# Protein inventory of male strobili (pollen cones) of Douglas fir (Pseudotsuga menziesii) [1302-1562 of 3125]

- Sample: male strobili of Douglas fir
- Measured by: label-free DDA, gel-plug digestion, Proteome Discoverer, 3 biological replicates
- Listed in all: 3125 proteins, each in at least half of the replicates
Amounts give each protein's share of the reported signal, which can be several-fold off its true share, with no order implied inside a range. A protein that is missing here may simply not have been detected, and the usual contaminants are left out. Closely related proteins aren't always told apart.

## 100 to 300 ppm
- PSME_00000075-RA (alpha-mannosidase-like)
- PSME_00000974-RA (signal recognition particle receptor subunit beta-like)
- PSME_00001164-RA (sucrose synthase 2)
- PSME_00001565-RA (probable phospholipid hydroperoxide glutathione peroxidase)
- PSME_00001932-RA (alanine aminotransferase 2, mitochondrial-like)
- PSME_00002158-RA (DNA replication licensing factor MCM4)
- PSME_00003697-RA (replication protein A 32 kDa subunit A)
- PSME_00004839-RA (V-type proton ATPase subunit C)
- PSME_00005192-RA (ATP binding protein, putative)
- PSME_00005897-RA (eukaryotic translation initiation factor 3 subunit J-like isoform X2)
- PSME_00006186-RA (citrate synthase, mitochondrial)
- PSME_00006600-RA (protein transport protein SEC16B homolog)
- PSME_00006654-RA (3-ketoacyl-CoA thiolase 2, peroxisomal)
- PSME_00006661-RA (importin subunit alpha-2 isoform X1)
- PSME_00007283-RA (Cullin-associated and neddylation dissociated)
- PSME_00007928-RA (presequence protease 2, chloroplastic/mitochondrial-like isoform X2)
- PSME_00007930-RA (zinc metalloprotease, putative)
- PSME_00007961-RA (anther-specific proline-rich protein APG-like)
- PSME_00009108-RA (dynamin-related protein 3A)
- PSME_00009529-RA (general transcriptional corepressor ssn6 isoform X1)
- PSME_00009697-RA (RNA-binding protein 8A)
- PSME_00010490-RA (30S ribosomal protein S9, chloroplastic-like)
- PSME_00010533-RA (60S ribosomal protein L18-2-like)
- PSME_00011120-RA (peroxisomal fatty acid beta-oxidation multifunctional protein AIM1-like)
- PSME_00011927-RA (probable methyltransferase PMT9 isoform X1)
- PSME_00012153-RA (peroxisomal acyl-coenzyme A oxidase 1)
- PSME_00012232-RA (SH3 domain-containing protein isoform 3)
- PSME_00012511-RA (NAD-dependent malic enzyme 62 kDa isoform, mitochondrial-like)
- PSME_00012512-RA (NAD-dependent malic enzyme 62 kDa isoform, mitochondrial)
- PSME_00012705-RA (18.1 kDa class I heat shock protein-like)
- PSME_00012769-RA (2-alkenal reductase (NADP(+)-dependent)-like)
- PSME_00013075-RA (thioredoxin reductase NTRB-like)
- PSME_00013310-RA (DNA damage-inducible protein 1 isoform X2)
- PSME_00014172-RA (neutral alpha-glucosidase C isoform X2)
- PSME_00015517-RA (small heat shock protein, chloroplastic-like)
- PSME_00017172-RA (probable aldo-keto reductase 1 isoform X3)
- PSME_00018200-RA (eukaryotic translation initiation factor 1A)
- PSME_00018457-RA (T-complex protein 1 subunit beta-like)
- PSME_00018921-RA (2-oxoglutarate dehydrogenase, mitochondrial)
- PSME_00019197-RA (acid phosphatase 1-like)
- PSME_00019246-RA (monodehydroascorbate reductase, chloroplastic isoform X1)
- PSME_00019358-RA (allene oxide cyclase 2, chloroplastic)
- PSME_00019484-RA (putative eukaryotic translation initiation factor 5-2)
- PSME_00019615-RA (DNA polymerase alpha subunit B)
- PSME_00019784-RA (protein TOC75-3, chloroplastic-like)
- PSME_00020007-RA (haloacid dehalogenase-like hydrolase family protein)
- PSME_00020111-RA (Ubiquitin-conjugating enzyme 36 isoform 2)
- PSME_00020125-RA (uricase-2)
- PSME_00020935-RA (hydroxyacylglutathione hydrolase cytoplasmic)
- PSME_00022177-RA (4-coumarate--CoA ligase 2 isoform X1)
- PSME_00022398-RA (cysteine desulfurase 2, chloroplastic)
- PSME_00022726-RA (bifunctional aspartate aminotransferase and glutamate/aspartate-prephenate aminotransferase-like)
- PSME_00023822-RA (serine/threonine-protein kinase SAPK1 isoform X2)
- PSME_00024968-RA (Hematological and neurological expressed 1-like protein)
- PSME_00024977-RA (succinate-semialdehyde dehydrogenase, mitochondrial isoform X2)
- PSME_00025477-RA (L-galactono-1,4-lactone dehydrogenase, mitochondrial)
- PSME_00026591-RA (not_annotated)
- PSME_00026766-RA (RNA demethylase ALKBH5-like)
- PSME_00027005-RA (transmembrane emp24 domain-containing protein p24delta3)
- PSME_00027173-RA
- PSME_00027324-RA (alanine--tRNA ligase)
- PSME_00030199-RA
- PSME_00030752-RA (glucan endo-1,3-beta-glucosidase 12-like)
- PSME_00031342-RA (probable aldo-keto reductase 1-like)
- PSME_00031611-RA (ribulose bisphosphate carboxylase/oxygenase activase, chloroplastic isoform X1)
- PSME_00034295-RA (not_annotated)
- PSME_00034975-RA (enhanced disease susceptibility protein)
- PSME_00035372-RA (ATP sulfurylase 2)
- PSME_00035421-RA (60S ribosomal protein L38)
- PSME_00035525-RA (EH domain-containing protein 1-like isoform X2)
- PSME_00036015-RA (tyrosine--tRNA ligase, cytoplasmic isoform X2)
- PSME_00037375-RA (glucan endo-1,3-beta-glucosidase-like)
- PSME_00037876-RA (cell wall integrity protein scw1)
- PSME_00038031-RA (proliferating cell nuclear antigen)
- PSME_00038632-RA (ribosomal L1 domain-containing protein 1 isoform X1)
- PSME_00039725-RA (mannan endo-1,4-beta-mannosidase 7)
- PSME_00040080-RA (protein ELC-like)
- PSME_00041582-RA (protein FAM188A)
- PSME_00041840-RA (serine hydroxymethyltransferase 4)
- PSME_00042722-RA (UPF0678 fatty acid-binding protein-like protein At1g79260)
- PSME_00043539-RA (plastid-lipid-associated protein, chloroplastic-like)
- PSME_00043969-RA (pectinesterase-like)
- PSME_00044973-RA (60S ribosomal protein L6)
- PSME_00046118-RA (LOW QUALITY PROTEIN: poly(rC)-binding protein 4)
- PSME_00047444-RA (aminoacyl tRNA synthase complex-interacting multifunctional protein 1)
- PSME_00047503-RA (2-methylene-furan-3-one reductase-like)
- PSME_00048381-RA (glycine-rich RNA-binding protein 3, mitochondrial-like)
- PSME_00050248-RA (Sar1-family small GTPase)
- PSME_00050816-RA (phenazine biosynthesis-like domain-containing protein 2)
- PSME_00052009-RA (truncated FRIGIDA-like protein 1)
- PSME_00052948-RA (2-isopropylmalate synthase 2, chloroplastic)
- PSME_00053281-RA (activator of 90 kDa heat shock protein ATPase homolog)
- PSME_00055509-RA (blue copper protein-like)
- PSME_00056854-RA (glycylpeptide N-tetradecanoyltransferase 1)

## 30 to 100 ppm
- PSME_00000005-RA (Alpha-crystallin domain 32.1, putative isoform 1)
- PSME_00000157-RA (UDP-glucuronate 4-epimerase 3)
- PSME_00000169-RA (villin-3)
- PSME_00000181-RA (26S proteasome AAA-ATPase subunit family protein)
- PSME_00000575-RA (anthranilate synthase alpha subunit 2, chloroplastic isoform X2)
- PSME_00000805-RA (acid phosphatase 1-like)
- PSME_00000876-RA (Hematological and neurological expressed 1-like protein)
- PSME_00001470-RA (proline synthase co-transcribed bacterial homolog protein isoform X2)
- PSME_00001495-RA (malate dehydrogenase, glyoxysomal)
- PSME_00002089-RA (heat shock protein 83-like)
- PSME_00002109-RA (ribose-phosphate pyrophosphokinase 4 isoform X1)
- PSME_00002298-RA (GDSL esterase/lipase CPRD49)
- PSME_00002442-RA (dolichyl-diphosphooligosaccharide--protein glycosyltransferase 48 kDa subunit)
- PSME_00002450-RA (heterogeneous nuclear ribonucleoprotein 1)
- PSME_00002769-RA (5-methyltetrahydropteroyltriglutamate--homocysteine methyltransferase 1-like)
- PSME_00002992-RA (eukaryotic translation initiation factor 2 subunit beta isoform X1)
- PSME_00003062-RA (vicilin-like antimicrobial peptides 2-2)
- PSME_00003708-RA (far upstream element-binding protein 1-like)
- PSME_00003734-RA (aldo-keto reductase family 4 member C9)
- PSME_00003779-RA (protein SSUH2 homolog isoform X1)
- PSME_00004104-RA (GTP-binding protein YPTM2)
- PSME_00004319-RA (probable phenylalanine--tRNA ligase beta subunit)
- PSME_00004931-RA (SGS domain-containing protein isoform 1)
- PSME_00004957-RA (protein disulfide isomerase-like 1-5)
- PSME_00005274-RA (polyadenylate-binding protein-interacting protein 12-like)
- PSME_00005311-RA (serine carboxypeptidase-like 40)
- PSME_00005373-RA (endophilin-A1)
- PSME_00005399-RA (glutamine--tRNA ligase)
- PSME_00005643-RA (probable phospholipid hydroperoxide glutathione peroxidase)
- PSME_00005937-RA (calnexin homolog)
- PSME_00006327-RA (3-dehydrosphinganine reductase TSC10A-like)
- PSME_00006455-RA (65-kDa microtubule-associated protein 1)
- PSME_00006539-RA (ran-binding protein 10 isoform X1)
- PSME_00006546-RA (dnaJ homolog subfamily C member 16-like isoform X2)
- PSME_00007175-RA (14-3-3-like protein GF14 iota)
- PSME_00007299-RA (vacuolar protein sorting-associated protein 2 homolog 1)
- PSME_00007502-RA (mannose-1-phosphate guanyltransferase alpha isoform X1)
- PSME_00007509-RA (phosphoglycerate mutase-like protein 1)
- PSME_00007695-RA (phospho-2-dehydro-3-deoxyheptonate aldolase 2, chloroplastic)
- PSME_00007815-RA (30S ribosomal protein 2, chloroplastic)
- PSME_00007847-RA (AP-2 complex subunit alpha-1)
- PSME_00007870-RA (THO complex subunit 4D)
- PSME_00007963-RA (glycerate dehydrogenase isoform X1)
- PSME_00008131-RA (protein WEAK CHLOROPLAST MOVEMENT UNDER BLUE LIGHT 1)
- PSME_00008345-RA (E3 ubiquitin-protein ligase RGLG2)
- PSME_00008439-RA (protein SLOW GREEN 1, chloroplastic)
- PSME_00009107-RA (dynamin-related protein 3A)
- PSME_00010083-RA (tropinone reductase homolog At1g07440-like isoform X1)
- PSME_00010312-RA (pyruvate dehydrogenase, putative)
- PSME_00010362-RA (alpha-glucan water dikinase, chloroplastic)
- PSME_00010799-RA (phosducin-like protein 3 isoform X1)
- PSME_00011062-RA (NEDD8-activating enzyme E1 catalytic subunit)
- PSME_00011278-RA (sedoheptulose-1,7-bisphosphatase, chloroplastic)
- PSME_00011536-RA (26S proteasome non-ATPase regulatory subunit 7 homolog A)
- PSME_00011781-RA (prolyl endopeptidase)
- PSME_00012047-RA (dicarboxylate transporter 1, chloroplastic-like)
- PSME_00012533-RA (40S ribosomal protein S2-2-like)
- PSME_00012742-RA (probable methyltransferase PMT5 isoform X1)
- PSME_00012872-RA (Copper ion binding isoform 1)
- PSME_00013276-RA (Glutathione synthetase 2 isoform 1)
- PSME_00013743-RA (developmentally-regulated G-protein 3)
- PSME_00014007-RA (RNA polymerase II degradation factor 1-like isoform X3)
- PSME_00014113-RA (WD-40 repeat-containing protein MSI1)
- PSME_00014255-RA (GDSL esterase/lipase At4g01130 isoform X1)
- PSME_00014314-RA (probable protein phosphatase 2C 52)
- PSME_00014711-RA (cytochrome b-c1 complex subunit 7-2-like, partial)
- PSME_00014988-RA (UDP-glycosyltransferase 86A1)
- PSME_00015001-RA (villin-3)
- PSME_00015016-RA (nuclear valosin-containing protein-like isoform X1)
- PSME_00015054-RA (ATP-dependent zinc metalloprotease FTSH, chloroplastic)
- PSME_00016025-RA (peroxidase 12)
- PSME_00016621-RA (60S ribosomal protein L17-2-like isoform X1)
- PSME_00016881-RA (40S ribosomal protein S3a-like)
- PSME_00017189-RA (alpha-galactosidase/alpha-n-acetylgalactosaminidase, putative)
- PSME_00017209-RA (cyclin-dependent kinases regulatory subunit 1)
- PSME_00017396-RA (ureidoglycolate hydrolase, putative)
- PSME_00017753-RA (glycerophosphodiester phosphodiesterase GDPDL3 isoform X1)
- PSME_00017784-RA (eukaryotic translation initiation factor 3 subunit B)
- PSME_00017996-RA (CUGBP Elav-like family member 5)
- PSME_00018060-RA (programmed cell death protein 4-like)
- PSME_00018406-RA (probable carboxylesterase 15)
- PSME_00018616-RA (endoglucanase 24-like)
- PSME_00018806-RA (probable linoleate 9S-lipoxygenase 5 isoform X1)
- PSME_00018977-RA (putative methionine--tRNA ligase)
- PSME_00019009-RA (LETM1 and EF-hand domain-containing protein 1, mitochondrial)
- PSME_00019285-RA (ribonucleoside-diphosphate reductase large subunit isoform X2)
- PSME_00019362-RA (ubiquitin carboxyl-terminal hydrolase isozyme L3 isoform X1)
- PSME_00020175-RA (uninformative)
- PSME_00020210-RA (putative glucose-6-phosphate 1-epimerase)
- PSME_00020361-RA (Neutral/alkaline non-lysosomal ceramidase isoform 2)
- PSME_00020471-RA (40S ribosomal protein S6)
- PSME_00020498-RA (phospho-2-dehydro-3-deoxyheptonate aldolase 1, chloroplastic-like)
- PSME_00020553-RA (phenazine biosynthesis-like domain-containing protein 2 isoform X2)
- PSME_00020576-RA (protein ECERIFERUM 26-like)
- PSME_00020701-RA (60S ribosomal protein L14-1)
- PSME_00021145-RA (phosphoribosylformylglycinamidine cyclo-ligase, chloroplastic/mitochondrial)
- PSME_00021393-RA
- PSME_00021528-RA (cytochrome b5)
- PSME_00021951-RA (40S ribosomal protein S13)
- PSME_00022237-RA (zinc finger CCHC domain-containing protein 8)
- PSME_00022884-RA (Binding isoform 1)
- PSME_00023453-RA (probable protein phosphatase 2C 55)
- PSME_00024380-RA (GEM-like protein 5)
- PSME_00025796-RA (SEC1 family transport protein SLY1)
- PSME_00025958-RA (sucrose-phosphatase 2-like)
- PSME_00025971-RA (methionine aminopeptidase 1A)
- PSME_00026180-RA (golgin subfamily A member 4 isoform X3)
- PSME_00026655-RA (ERAD-associated E3 ubiquitin-protein ligase component HRD3A)
- PSME_00026992-RA (TPR repeat protein)
- PSME_00027238-RA (plant UBX domain-containing protein 8-like)
- PSME_00027444-RA (monosaccharide-sensing protein 2)
- PSME_00027608-RA (tubulin beta-1 chain isoform X2)
- PSME_00027907-RA (elongation factor P-like)
- PSME_00027914-RA (arogenate dehydratase/prephenate dehydratase 1, chloroplastic-like isoform X5)
- PSME_00030154-RA ((+)-neomenthol dehydrogenase-like isoform X1)
- PSME_00030735-RA (probable xyloglucan endotransglucosylase/hydrolase protein 25 isoform X2)
- PSME_00031252-RA (hypersensitive-induced response protein 1)
- PSME_00031331-RA (alpha-1,4-glucan-protein synthase)
- PSME_00032139-RA (monocopper oxidase-like protein SKU5)
- PSME_00032253-RA (soluble inorganic pyrophosphatase 1 isoform X1)
- PSME_00032446-RA (photosystem II 22 kDa protein, chloroplastic-like)
- PSME_00032758-RA (glutathione reductase, chloroplastic)
- PSME_00032843-RA (hexokinase-1-like)
- PSME_00033328-RA (BSD domain-containing protein 1-like)
- PSME_00033403-RA (grpE protein homolog, mitochondrial isoform X1)
- PSME_00033902-RA (short-chain dehydrogenase reductase 2a)
- PSME_00034116-RA (nodal modulator 3)
- PSME_00034983-RA (probable protein kinase At2g41970)
- PSME_00035382-RA (ATP-dependent zinc metalloprotease FTSH 5, mitochondrial)
- PSME_00035642-RA (sucrose nonfermenting 4-like protein isoform X2)
- PSME_00035705-RA (arginine biosynthesis bifunctional protein ArgJ, chloroplastic)
- PSME_00035795-RA (phosphate metabolism protein 8-like)
- PSME_00036239-RA (high mobility group B protein 1-like)
- PSME_00036308-RA (basic 7S globulin 2 precursor small subunit, putative)
- PSME_00036372-RA (Senescence/dehydration-associated protein-like protein)
- PSME_00036654-RA (uncharacterized transmembrane protein DDB_G0289901)
- PSME_00037039-RA (zinc finger protein, putative)
- PSME_00037049-RA (DEAD-box ATP-dependent RNA helicase 37-like)
- PSME_00037059-RA (coproporphyrinogen-III oxidase 1, chloroplastic)
- PSME_00037279-RA (GDSL esterase/lipase At1g71691-like)
- PSME_00037335-RA (protein RALF-like 33)
- PSME_00037495-RA (VHS domain-containing protein At3g16270 isoform X1)
- PSME_00038097-RA (actin-101-like isoform X1)
- PSME_00038196-RA (fibrous sheath CABYR-binding protein-like isoform X2)
- PSME_00038346-RA (leukotriene A-4 hydrolase homolog)
- PSME_00040920-RA (histone H4-like)
- PSME_00041121-RA (bifunctional aspartokinase/homoserine dehydrogenase 1, chloroplastic-like)
- PSME_00042423-RA (60S ribosomal protein L10)
- PSME_00042848-RA (putative 3,4-dihydroxy-2-butanone kinase)
- PSME_00043823-RA (mavicyanin-like)
- PSME_00045070-RA (GDSL esterase/lipase At4g01130)
- PSME_00045363-RA (chlorophyll a-b binding protein 6, chloroplastic-like)
- PSME_00046256-RA (primary amine oxidase-like)
- PSME_00047486-RA (methylcrotonoyl-CoA carboxylase beta chain, mitochondrial)
- PSME_00047800-RA (Nucleolar RNA-binding Nop10p family protein)
- PSME_00048542-RA (peroxidase 17-like)
- PSME_00048660-RA (12-oxophytodienoate reductase 7)
- PSME_00048855-RA (methyl-CpG-binding domain-containing protein 11-like)
- PSME_00049447-RA (elongation factor 1-alpha, putative)
- PSME_00051096-RA
- PSME_00051263-RA (homogentisate 1,2-dioxygenase)
- PSME_00052708-RA (not_annotated)
- PSME_00052884-RA (EH domain-containing protein 1-like)
- PSME_00054524-RA (chlorophyll a-b binding protein 151, chloroplastic)
- PSME_00055970-RA (beta-amylase 1, chloroplastic)
- PSME_00056016-RA (shikimate O-hydroxycinnamoyltransferase)
- PSME_00056122-RA (aspartic proteinase nepenthesin-2-like)